== Zfp280d Zinc finger protein 280D, Mus musculus ==

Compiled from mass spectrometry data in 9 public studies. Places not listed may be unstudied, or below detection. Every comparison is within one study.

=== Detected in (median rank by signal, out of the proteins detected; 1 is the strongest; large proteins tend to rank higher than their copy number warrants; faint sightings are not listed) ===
• B cells	#2600 of 7500 (1 study)
• CD8+ T cells	#3600 of 7500 (2 studies, 3200 to 4000)
• ML-1 cells	#4200 of 7000 (1 study)
• hippocampus	#5700 of 8400 (1 study)

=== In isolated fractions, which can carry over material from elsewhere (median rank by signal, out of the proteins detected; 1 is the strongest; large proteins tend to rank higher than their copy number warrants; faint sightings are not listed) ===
• embryonic stem cells, chromatin	#2200 of 7900 (1 study)

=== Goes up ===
• hippocampus of 10-week-old male mice; CMTR1 conditional knockout (Emx1-Cre) vs wild type: 1.7× (n=4)

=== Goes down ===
• cultured primary mouse mast cells; IgE and IL-4 vs untreated: 1.7× (n=4)
• cultured primary mouse mast cells; IgE and IL-33 vs untreated: 2.1× (n=4)
• cultured primary mouse mast cells; IL-4 and IL-33 vs untreated: 3.9× (n=4)
• cultured primary mouse mast cells; IgE, IL-4 and IL-33 vs untreated: 2.6× (n=4)

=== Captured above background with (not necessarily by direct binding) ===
• streptavidin pull-downs after antibody-targeted ProtA-Turbo biotinylation in mouse embryonic stem cells; H3K9me3-targeted ProtA-Turbo vs IgG-targeted control, in Suv39h wild-type cells: 3.3× (n=2)

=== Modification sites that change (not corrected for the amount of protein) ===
• S166 phosphorylation (V9GWW1): quiescent primary lung fibroblasts from mice, grown to confluence in culture; 32 °C vs 37 °C, both in 350 mOsm/l medium: 1.4× lower (n=2)